Title: Putative alpha-1,2-mannosidase (BT_3965), Bacteroides thetaiotaomicron

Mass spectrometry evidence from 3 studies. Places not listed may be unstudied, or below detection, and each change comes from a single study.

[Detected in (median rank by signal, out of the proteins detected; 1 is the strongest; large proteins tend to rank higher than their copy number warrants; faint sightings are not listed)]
• cultured cells — rank 910 of 2000 (3 studies, 490 to 1100)
• cultured cells (Bacteroides thetaiotaomicron with Agathobacter rectalis) — rank 940 of 2000 (1 study)

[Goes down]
• BT1221 (G6PDH) deletion vs wild type [whole cells of Bacteroides thetaiotaomicron VPI-5482]: 1.7x (n=6)